# PCYOX1, Prenylcysteine oxidase 1, Macaca fascicularis [Q95KC9]

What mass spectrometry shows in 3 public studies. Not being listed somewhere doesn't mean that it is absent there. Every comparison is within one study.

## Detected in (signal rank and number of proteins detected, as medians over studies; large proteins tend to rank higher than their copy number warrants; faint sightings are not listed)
liver; no. 500 of 4300 (1 study)
cerebral cortex; no. 900 of 5300 (1 study)
spinal cord; no. 950 of 5200 (1 study)

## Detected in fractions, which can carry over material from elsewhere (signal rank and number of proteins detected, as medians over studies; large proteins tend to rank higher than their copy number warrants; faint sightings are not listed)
cerebral cortex, synaptosomes; no. 750 of 7900 (1 study)